**GTP cyclohydrolase-2 (ribA) in Pseudomonas putida**

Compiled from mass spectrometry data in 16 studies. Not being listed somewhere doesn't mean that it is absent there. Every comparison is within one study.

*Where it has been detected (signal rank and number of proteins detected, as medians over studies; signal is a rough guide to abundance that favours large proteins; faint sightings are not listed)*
- cultured cells: no. 920 of 2000 (16 studies, middle half 830 to 1000)

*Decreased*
- acetate vs glucose as carbon source, in Pseudomonas putida KT2440 wild-type strain cultures: 2.6× (n=3)
- CRISPRi PP_0368+PP_0528+PP_0812 vs control strain, in Pseudomonas putida KT2440 CRISPRi strains engineered for isoprenol production: 2.3× (n=3)
- CRISPRi PP_0368+PP_0751+PP_0812 vs control strain, in Pseudomonas putida KT2440 CRISPRi strains engineered for isoprenol production: 1.7× (n=3)
- CRISPRi PP_0368+PP_0751+PP_0813 vs control strain, in Pseudomonas putida KT2440 CRISPRi strains engineered for isoprenol production: 1.9× (n=3)
- CRISPRi PP_0368+PP_0812+PP_0814 vs control strain, in Pseudomonas putida KT2440 CRISPRi strains engineered for isoprenol production: 1.9× (n=3); this study has 4 more such comparisons